**PP_3125 (Transcriptional regulator (Cro/CI family)) in Pseudomonas putida**

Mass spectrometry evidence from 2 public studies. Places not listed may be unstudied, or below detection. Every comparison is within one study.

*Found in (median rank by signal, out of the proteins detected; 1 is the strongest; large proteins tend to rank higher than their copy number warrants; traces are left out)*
- cultured cells — #2400 of 3700 (1 study)

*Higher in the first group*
- isoprenol vs no isoprenol — Pseudomonas putida KT2440 strain HGL0496 cultured in M9 glucose medium — 3.6x (n=3)
- isoprenol vs no isoprenol — Pseudomonas putida KT2440 strain HGL0500 cultured in M9 glucose medium — 2.5x (n=3)